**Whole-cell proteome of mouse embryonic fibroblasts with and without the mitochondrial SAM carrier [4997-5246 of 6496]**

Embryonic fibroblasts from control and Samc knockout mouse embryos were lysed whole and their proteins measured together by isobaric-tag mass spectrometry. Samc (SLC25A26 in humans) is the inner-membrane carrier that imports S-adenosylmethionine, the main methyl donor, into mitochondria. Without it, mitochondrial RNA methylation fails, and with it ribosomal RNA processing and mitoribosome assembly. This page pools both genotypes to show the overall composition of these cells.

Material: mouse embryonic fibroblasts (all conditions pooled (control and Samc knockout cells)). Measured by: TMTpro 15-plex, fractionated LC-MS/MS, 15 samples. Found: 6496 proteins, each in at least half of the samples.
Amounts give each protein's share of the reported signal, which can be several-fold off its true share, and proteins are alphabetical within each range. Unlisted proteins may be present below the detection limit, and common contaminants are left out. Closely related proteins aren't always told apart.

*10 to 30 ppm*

| gene name | accession | name |
| --- | --- | --- |
| Aagab | Q8R2R3 | Alpha- and gamma-adaptin-binding protein p34 |
| Abcd4 | O89016 | Lysosomal cobalamin transporter ABCD4 |
| Abhd4 | Q8VD66 | (Lyso)-N-acylphosphatidylethanolamine lipase |
| Ablim1 | Q8K4G5 | Actin-binding LIM protein 1 |
| Agrn | A2ASQ1 | Agrin |
| Ak5 | Q920P5 | Adenylate kinase isoenzyme 5 |
| Akr1b10 | G5E895 | Aldo-keto reductase family 1, member B10 (aldose reductase) |
| Aldh6a1 | Q9EQ20 | Methylmalonate-semialdehyde/malonate-semialdehyde dehydrogenase [acylating], mitochondrial |
| Amotl2 | Q8K371 | Angiomotin-like protein 2 |
| Ankrd44 | B2RXR6 | Serine/threonine-protein phosphatase 6 regulatory ankyrin repeat subunit B |
| Apc | Q61315 | Adenomatous polyposis coli protein |
| Arhgap18 | Q8K0Q5 | Rho GTPase-activating protein 18 |
| Arhgap28 | Q8BN58 | Rho GTPase-activating protein 28 |
| Arhgef5 | E9Q7D5 | Rho guanine nucleotide exchange factor 5 |
| Asb3 | Q9WV72 | Ankyrin repeat and SOCS box protein 3 |
| Asf1b | Q9DAP7 | Histone chaperone ASF1B |
| Atad5 | Q4QY64 | ATPase family AAA domain-containing protein 5 |
| Atn1 | O35126 | Atrophin-1 |
| Atp13a3 | Q5XF89 | Polyamine-transporting ATPase 13A3 |
| Auh | Q9JLZ3 | Methylglutaconyl-CoA hydratase, mitochondrial |
| B4gat1 | Q8BWP8 | Beta-1,4-glucuronyltransferase 1 |
| Bad | Q61337 | Bcl2-associated agonist of cell death |
| Bcl7a | Q9CXE2 | B-cell CLL/lymphoma 7 protein family member A |
| Bloc1s4 | Q8VED2 | Biogenesis of lysosome-related organelles complex 1 subunit 4 |
| Bnip2 | O54940 | BCL2/adenovirus E1B 19 kDa protein-interacting protein 2 |
| Btd | Q8CIF4 | Biotinidase |
| Cacna2d1 | O08532 | Voltage-dependent calcium channel subunit alpha-2/delta-1 |
| Capn7 | Q9R1S8 | Calpain-7 |
| Ccdc51 | Q3URS9 | Mitochondrial potassium channel |
| Ccdc90b | Q8C3X2 | Coiled-coil domain-containing protein 90B, mitochondrial |
| Ccnyl1 | D3YUJ3 | Cyclin-Y-like protein 1 |
| Cdc42bpg | Q80UW5 | Serine/threonine-protein kinase MRCK gamma |
| Cenpp | Q9CZ92 | Centromere protein P |
| Cenpv | Q9CXS4 | Centromere protein V |
| Cep135 | Q6P5D4 | Centrosomal protein of 135 kDa |
| Chchd6 | Q91VN4 | MICOS complex subunit Mic25 |
| Chmp6 | P0C0A3 | Charged multivesicular body protein 6 |
| Ciao2a | Q9DCL2 | Cytosolic iron-sulfur assembly component 2A |
| Cibar1 | Q8BP22 | CBY1-interacting BAR domain-containing protein 1 |
| Clspn | Q80YR7 | Claspin |
| Cluap1 | Q8R3P7 | Clusterin-associated protein 1 |
| Cmtm4 | Q8CJ61 | CKLF-like MARVEL transmembrane domain-containing protein 4 |
| Cnnm4 | Q69ZF7 | Metal transporter CNNM4 |
| Cnot6l | Q8VEG6 | CCR4-NOT transcription complex subunit 6-like |
| Coil | Q5SU73 | Coilin |
| Col16a1 | Q8BLX7 | Collagen alpha-1(XVI) chain |
| Commd8 | Q9CZG3 | COMM domain-containing protein 8 |
| Cops7b | Q8BV13 | COP9 signalosome complex subunit 7b |
| Cox6a1 | P43024 | Cytochrome c oxidase subunit 6A1, mitochondrial |
| Cryl1 | Q99KP3 | Lambda-crystallin homolog |
| Csnk1g1/Csnk1g2/Csnk1g3 | Q8BTH8 | Casein kinase I isoform gamma-1 |
| Ctu1 | Q99J10 | Cytoplasmic tRNA 2-thiolation protein 1 |
| Dctpp1 | Q9QY93 | dCTP pyrophosphatase 1 |
| Ddx59 | Q9DBN9 | Probable ATP-dependent RNA helicase DDX59 |
| Dhtkd1 | A2ATU0 | 2-oxoadipate dehydrogenase complex component E1 |
| Dpm3 | Q9D1Q4 | Dolichol-phosphate mannosyltransferase subunit 3 |
| Dtx3l | Q3UIR3 | E3 ubiquitin-protein ligase DTX3L |
| Dync2li1 | Q8K0T2 | Cytoplasmic dynein 2 light intermediate chain 1 |
| Dzip1l | Q499E4 | Cilium assembly protein DZIP1L |
| Eaf1/Eaf2 | Q9D4C5 | ELL-associated factor 1 |
| Eef1akmt4/Eef1akmt4-Ece2 | P0DPE0 | EEF1A lysine methyltransferase 4 |
| Efr3a | Q8BG67 | Protein EFR3 homolog A |
| Egln1 | Q91YE3 | Egl nine homolog 1 |
| Elavl2/Elavl4 | Q60899 | ELAV-like protein 2 |
| Eral1 | Q9CZU4 | GTPase Era, mitochondrial |
| Erbb2 | P70424 | Receptor tyrosine-protein kinase erbB-2 |
| Eya3 | P97480 | Protein phosphatase EYA3 |
| Fah | P35505 | Fumarylacetoacetase |
| Fam133b | Q9CVI2 | Protein FAM133B |
| Fam3a | Q9D8T0 | Protein FAM3A |
| Fcgrt | Q61559 | IgG receptor FcRn large subunit p51 |
| Fgfr2 | P21803 | Fibroblast growth factor receptor 2 |
| Fignl1 | Q8BPY9 | Fidgetin-like protein 1 |
| Flrt3 | Q8BGT1 | Leucine-rich repeat transmembrane protein FLRT3 |
| Foxp4 | Q9DBY0 | Forkhead box protein P4 |
| Frs2 | Q8C180 | Fibroblast growth factor receptor substrate 2 |
| Fyn | P39688 | Tyrosine-protein kinase Fyn |
| Galc | P54818 | Galactocerebrosidase |
| Gcat | O88986 | 2-amino-3-ketobutyrate coenzyme A ligase, mitochondrial |
| Gemin8 | Q8BHE1 | Gem-associated protein 8 |
| Ggnbp2 | Q5SV77 | Gametogenetin-binding protein 2 |
| Gjb3 | P28231 | Gap junction beta-3 protein |
| Glmp | Q9JHJ3 | Glycosylated lysosomal membrane protein |
| Glt8d1 | Q6NSU3 | Glycosyltransferase 8 domain-containing protein 1 |
| Gnpat | P98192 | Dihydroxyacetone phosphate acyltransferase |
| Golph3l | Q8R088 | Golgi phosphoprotein 3-like |
| Gon4l | Q9DB00 | GON-4-like protein |
| Iap | P03975 | IgE-binding protein |
| Ifi204 | P0DOV2 | Interferon-activable protein 204 |
| Ifih1 | Q8R5F7 | Interferon-induced helicase C domain-containing protein 1 |
| Ift122 | Q6NWV3 | Intraflagellar transport protein 122 homolog |
| Ift22 | Q9DAI2 | Intraflagellar transport protein 22 homolog |
| Ift57 | Q8BXG3 | Intraflagellar transport protein 57 homolog |
| Ing1 | Q9QXV3 | Inhibitor of growth protein 1 |
| Ing3 | Q8VEK6 | Inhibitor of growth protein 3 |
| Inpp1 | P49442 | Inositol polyphosphate 1-phosphatase |
| Itga7 | Q61738 | Integrin alpha-7 |
| Kat2a | Q9JHD2 | Histone acetyltransferase KAT2A |
| Kdm2b | Q6P1G2 | Lysine-specific demethylase 2B |
| Kdm4b | Q91VY5 | Lysine-specific demethylase 4B |
| Kidins220 | E9Q9B7 | Kinase D-interacting substrate 220 |
| Kifc5b | E9PUA5 | Kinesin-like protein |
| Kmt2d | Q6PDK2 | Histone-lysine N-methyltransferase 2D |
| L2hgdh | Q91YP0 | L-2-hydroxyglutarate dehydrogenase, mitochondrial |
| Lbh | Q9CX60 | Protein LBH |
| Leng1 | Q9DB98 | Leukocyte receptor cluster member 1 homolog |
| Lin9 | Q8C735 | Protein lin-9 homolog |
| Lpgat1 | Q91YX5 | Acyl-CoA:lysophosphatidylglycerol acyltransferase 1 |
| Lrp6 | O88572 | Low-density lipoprotein receptor-related protein 6 |
| Lrrc42 | Q8R2U7 | Leucine-rich repeat-containing protein 42 |
| Maff | O54791 | Transcription factor MafF |
| Mapk7 | Q9WVS8 | Mitogen-activated protein kinase 7 |
| Mapk9 | Q9WTU6 | Mitogen-activated protein kinase 9 |
| Mbd1 | Q9Z2E2 | Methyl-CpG-binding domain protein 1 |
| Mbip | Q99LQ1 | MAP3K12-binding inhibitory protein 1 |
| Meaf6 | Q2VPQ9 | Chromatin modification-related protein MEAF6 |
| Med29 | Q9DB91 | Mediator of RNA polymerase II transcription subunit 29 |
| Mical2 | Q8BML1 | [F-actin]-monooxygenase MICAL2 |
| Mindy1 | Q76LS9 | Ubiquitin carboxyl-terminal hydrolase MINDY-1 |
| Mllt3 | A2AM29 | Protein AF-9 |
| Mmadhc | Q99LS1 | Cobalamin trafficking protein CblD |
| Mmgt1 | Q8K273 | ER membrane protein complex subunit 5 |
| Mrpl14 | Q9D1I6 | Large ribosomal subunit protein uL14m |
| Mrpl22 | Q8BU88 | Large ribosomal subunit protein uL22m |
| Mrpl49 | Q9CQ40 | Large ribosomal subunit protein mL49 |
| Mrps11 | Q9DCA2 | Small ribosomal subunit protein uS11m |
| Mrps18b | Q99N84 | Small ribosomal subunit protein mS40 |
| Mtmr12 | Q80TA6 | Myotubularin-related protein 12 |
| Mtrfr | Q80VP5 | Mitochondrial translation release factor in rescue |
| Mxra7 | Q9CZH7 | Matrix-remodeling-associated protein 7 |
| Mzt1 | Q8BUR9 | Mitotic-spindle organizing protein 1 |
| Nadk | P58058 | NAD kinase |
| Naf1 | Q3UMQ8 | H/ACA ribonucleoprotein complex non-core subunit NAF1 |
| Nars2 | Q8BGV0 | Asparaginyl-tRNA synthetase |
| Natd1 | Q9DBW3 | Protein NATD1 |
| Neb | E9Q1W3 | Nebulin |
| Nepro | Q8R2U2 | Nucleolus and neural progenitor protein |
| Nrbf2 | Q8VCQ3 | Nuclear receptor-binding factor 2 |
| Nsd1 | O88491 | Histone-lysine N-methyltransferase, H3 lysine-36 specific |
| Nxt1 | Q9QZV9 | NTF2-related export protein 1 |
| Otud5 | Q3U2S4 | OTU domain-containing protein 5 |
| Parp12 | Q8BZ20 | Protein mono-ADP-ribosyltransferase PARP12 |
| Pex11b | Q9Z210 | Peroxisomal membrane protein 11B |
| Pex39 | Q9D727 | Peroxisomal biogenesis factor 39 |
| Phc3 | Q8CHP6 | Polyhomeotic-like protein 3 |
| Phf21a | Q6ZPK0 | PHD finger protein 21A |
| Phf8 | Q80TJ7 | Histone lysine demethylase PHF8 |
| Phyhd1 | Q9DB26 | Phytanoyl-CoA dioxygenase domain-containing protein 1 |
| Pik3r2 | O08908 | Phosphatidylinositol 3-kinase regulatory subunit beta |
| Pir | Q9D711 | Pirin |
| Plgrkt | Q9D3P8 | Plasminogen receptor (KT) |
| Plp2 | Q9R1Q7 | Proteolipid protein 2 |
| Plpp3 | Q99JY8 | Phospholipid phosphatase 3 |
| Pms2 | P54279 | Mismatch repair endonuclease PMS2 |
| Poc1a | Q8JZX3 | POC1 centriolar protein homolog A |
| Polr2k | Q63871 | DNA-directed RNA polymerases I, II, and III subunit RPABC4 |
| Polr3c | Q9D483 | DNA-directed RNA polymerase III subunit RPC3 |
| Ppp1r11 | Q8K1L5 | E3 ubiquitin-protein ligase PPP1R11 |
| Ppp2r2d | Q925E7 | Serine/threonine-protein phosphatase 2A 55 kDa regulatory subunit B delta isoform |
| Ppt2 | O35448 | Lysosomal thioesterase PPT2 |
| Ptgs1 | P22437 | Prostaglandin G/H synthase 1 |
| Pus3 | Q9JI38 | tRNA pseudouridine(38/39) synthase |
| Q5EBG8 | Q5EBG8 | Uncharacterized protein C1orf50 homolog |
| Q5XFZ0 | Q5XFZ0 | UPF0711 protein C18orf21 homolog |
| Q8C5K5 | Q8C5K5 | Uncharacterized protein CXorf38 homolog |
| Q9D7E4 | Q9D7E4 | UPF0449 protein C19orf25 homolog |
| Rad51 | Q08297 | DNA repair protein RAD51 homolog 1 |
| Rad51ap1 | Q8C551 | RAD51-associated protein 1 |
| Rad54b | Q6PFE3 | DNA repair and recombination protein RAD54B |
| Rad9a | Q9Z0F6 | Cell cycle checkpoint control protein RAD9A |
| Rapgef1 | Q3UHC1 | Rap guanine nucleotide exchange factor (GEF) 1 |
| Rassf8 | Q8CJ96 | Ras association domain-containing protein 8 |
| Rbis | Q0VG62 | Ribosomal biogenesis factor |
| Rchy1 | Q9CR50 | RING finger and CHY zinc finger domain-containing protein 1 |
| Rhob | P62746 | Rho-related GTP-binding protein RhoB |
| Rimoc1 | Q8BR90 | RAB7A-interacting MON1-CCZ1 complex subunit 1 |
| Rnf185 | Q91YT2 | E3 ubiquitin-protein ligase RNF185 |
| Rnf7 | Q9WTZ1 | RING-box protein 2 |
| Rpusd2 | Q149F1 | Pseudouridylate synthase RPUSD2 |
| Runx2 | Q08775 | Runt-related transcription factor 2 |
| Scamp4 | Q9JKV5 | Secretory carrier-associated membrane protein 4 |
| Scarb1 | Q61009 | Scavenger receptor class B member 1 |
| Selenon | D3Z2R5 | Selenoprotein N |
| Senp6 | Q6P7W0 | Sentrin-specific protease 6 |
| Serinc1 | Q9QZI8 | Serine incorporator 1 |
| Shprh | Q7TPQ3 | E3 ubiquitin-protein ligase SHPRH |
| Sigmar1 | O55242 | Sigma non-opioid intracellular receptor 1 |
| Slbp | P97440 | Histone RNA hairpin-binding protein |
| Smad3 | Q8BUN5 | Mothers against decapentaplegic homolog 3 |
| Smcr8 | Q3UMB5 | Guanine nucleotide exchange protein SMCR8 |
| Sp2 | Q9D2H6 | Transcription factor Sp2 |
| Stat2 | Q9WVL2 | Signal transducer and activator of transcription 2 |
| Stat5b | P42232 | Signal transducer and activator of transcription 5B |
| Steap1 | Q9CWR7 | STEAP1 protein |
| Stx2 | Q00262 | Syntaxin-2 |
| Surf1 | P09925 | Surfeit locus protein 1 |
| Synj2 | Q9D2G5 | Synaptojanin-2 |
| Sypl1 | O09117 | Synaptophysin-like protein 1 |
| Tarbp1 | E9Q368 | tRNA (guanosine(18)-2'-O)-methyltransferase TARBP1 |
| Tbc1d2 | B1AVH7 | TBC1 domain family member 2A |
| Tbl1xr1 | Q8BHJ5 | F-box-like/WD repeat-containing protein TBL1XR1 |
| Tcf3 | P15806 | Transcription factor E2-alpha |
| Tead3 | P70210 | Transcriptional enhancer factor TEF-5 |
| Tecpr2 | Q3UH45 | Tectonin beta-propeller repeat-containing 2 |
| Timm17a | Q9Z0V8 | Mitochondrial import inner membrane translocase subunit Tim17-A |
| Timm17b | Q9Z0V7 | Mitochondrial import inner membrane translocase subunit Tim17-B |
| Tinagl1 | Q99JR5 | Tubulointerstitial nephritis antigen-like |
| Tlk1 | Q8C0V0 | Serine/threonine-protein kinase tousled-like 1 |
| Tm2d2 | Q8R0I4 | TM2 domain-containing protein 2 |
| Tmem161a | Q8VCA6 | Transmembrane protein 161A |
| Tmem62 | Q8BXJ9 | Transmembrane protein 62 |
| Tmem9b | Q9JJR8 | Transmembrane protein 9B |
| Tmppe | D3Z286 | Transmembrane protein with metallophosphoesterase domain |
| Tnip1 | Q9WUU8 | TNFAIP3-interacting protein 1 |
| Tomm7 | Q9D173 | Mitochondrial import receptor subunit TOM7 homolog |
| Tonsl | Q6NZL6 | Tonsoku-like protein |
| Tprn | A2AI08 | Taperin |
| Traf7 | Q922B6 | E3 ubiquitin-protein ligase TRAF7 |
| Tram1 | Q91V04 | Translocating chain-associated membrane protein 1 |
| Trappc2l | Q9JME7 | Trafficking protein particle complex subunit 2-like protein |
| Trappc5 | Q9CQA1 | Trafficking protein particle complex subunit 5 |
| Tsen34 | Q8BMZ5 | tRNA-splicing endonuclease subunit Sen34 |
| Tspan31 | Q9CQ88 | Tetraspanin-31 |
| Tssc4 | Q9JHE7 | U5 small nuclear ribonucleoprotein TSSC4 |
| Tti1 | Q91V83 | TELO2-interacting protein 1 homolog |
| Ttyh3 | Q6P5F7 | Protein tweety homolog 3 |
| Ubac1 | Q8VDI7 | Ubiquitin-associated domain-containing protein 1 |
| Ube2e3/Ube2e2 | P52483 | Ubiquitin-conjugating enzyme E2 E3 |
| Ube2f | Q9CY34 | NEDD8-conjugating enzyme UBE2F |
| Uprt | B1AVZ0 | Uracil phosphoribosyltransferase homolog |
| Usp28 | Q5I043 | Ubiquitin carboxyl-terminal hydrolase 28 |
| Usp45 | Q8K387 | Ubiquitin carboxyl-terminal hydrolase 45 |
| Utp23 | Q9CX11 | rRNA-processing protein UTP23 homolog |
| Vamp2 | P63044 | Vesicle-associated membrane protein 2 |
| Vamp4 | O70480 | Vesicle-associated membrane protein 4 |
| Vps13d | B1ART2 | Vacuolar protein sorting 13D |
| Vps26c | O35075 | Vacuolar protein sorting-associated protein 26C |
| Vps37c | Q8R105 | Vacuolar protein sorting-associated protein 37C |
| Wdr47 | Q8CGF6 | WD repeat-containing protein 47 |
| Wdr53 | Q9DB94 | WD repeat-containing protein 53 |
| Wdsub1/Wdr89 | Q9D0I6 | WD repeat, SAM and U-box domain-containing protein 1 |
| Zcchc17 | Q9ESX4 | Zinc finger CCHC domain-containing protein 17 |
| Zdhhc17 | Q80TN5 | Palmitoyltransferase ZDHHC17 |
| Zfand6 | Q9DCH6 | AN1-type zinc finger protein 6 |
| Zfpl1 | Q9DB43 | Zinc finger protein-like 1 |
| Zmym1 | Q3TJB1 | Zinc finger, MYM domain containing 1, isoform CRA_b |
| Zmynd11 | Q8R5C8 | Zinc finger MYND domain-containing protein 11 |
| Znf516 | Q7TSH3 | Zinc finger protein 516 |
| Znf655 | Q9CZP3 | Zinc finger protein 655 |
| Znf687 | Q9D2D7 | Zinc finger protein 687 |